## Pseudomonas putida PP_4923, Outer membrane efflux protein

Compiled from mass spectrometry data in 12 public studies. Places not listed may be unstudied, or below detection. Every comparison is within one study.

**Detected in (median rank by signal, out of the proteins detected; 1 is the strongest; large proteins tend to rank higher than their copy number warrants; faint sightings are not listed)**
* cultured cells [#1100 of 2000 (12 studies, middle half 760 to 1200)]

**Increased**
* isoprenol vs no isoprenol, in Pseudomonas putida KT2440 strain HGL0496 cultured in M9 glucose medium: 2.7× (n=3)
* isoprenol vs no isoprenol, in Pseudomonas putida KT2440 strain HGL0638 cultured in M9 glucose medium: 3.3× (n=3)
* isoprenol vs no isoprenol, in Pseudomonas putida KT2440 strain HGL0640 cultured in M9 glucose medium: 1.9× (n=3)
* acetate vs glucose as carbon source, in Pseudomonas putida KT2440 wild-type strain cultures: 5× (n=3)
* CRISPRi of PP_0813, PP_0814, PP_1769 vs control strain, in Pseudomonas putida KT2440 isoprenol-producing CRISPRi strains: 2× (n=3)
* CRISPRi of PP_0813, PP_0815, PP_1317 vs control strain, in Pseudomonas putida KT2440 isoprenol-producing CRISPRi strains: 2.2× (n=3)

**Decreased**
* gacA deletion vs parent strain, in engineered Pseudomonas putida KT2440 strain 2162 cells: 12× (n=4)
* L-malate added to D-alanine vs D-alanine alone, in engineered Pseudomonas putida KT2440 strain grown in M9 minimal medium: 2.1× (n=3)
* CRISPRi PP_0751+PP_4191 vs control strain, in Pseudomonas putida KT2440 CRISPRi strains engineered for isoprenol production: 3.3× (n=3)
* acetate-evolved clone vs parental strain, both grown in 100 mM acetate, in genome-reduced Pseudomonas putida KT2440 SEM1.4 cells grown on acetate minimal medium: 18× (n=4)
* gacA E197K and fabB L77P double mutant vs parental strain, both grown in 100 mM acetate, in genome-reduced Pseudomonas putida KT2440 SEM1.4 cells grown on acetate minimal medium: 41× (n=4)

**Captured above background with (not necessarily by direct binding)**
* PQQ2 probe vs native PQQ, in Pseudomonas putida KT2440 cells labeled in situ and enriched on streptavidin: 2.9× (n=4)
* PQQ4 probe vs native PQQ, in Pseudomonas putida KT2440 cells labeled in situ and enriched on streptavidin: 2.4× (n=4)